Title: zinc finger (C3HC4-type RING finger) family protein (At5g60250), Arabidopsis thaliana

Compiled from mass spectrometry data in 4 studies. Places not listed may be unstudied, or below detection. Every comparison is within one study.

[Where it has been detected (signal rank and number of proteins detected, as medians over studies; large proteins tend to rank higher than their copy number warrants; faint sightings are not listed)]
cultured cells | no. 1900 of 3500 (1 study)
mature pollen | no. 2300 of 3700 (1 study)
cell suspension culture | no. 2800 of 4800 (1 study)

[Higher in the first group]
phosphate vs phosphate-starved, in Arabidopsis thaliana suspension cell cultures: 1.8-fold (n=4)
ciaf1-1 mutant vs wild type Col-0, in leaves of mature rosette of Arabidopsis thaliana: 1.8-fold (n=2)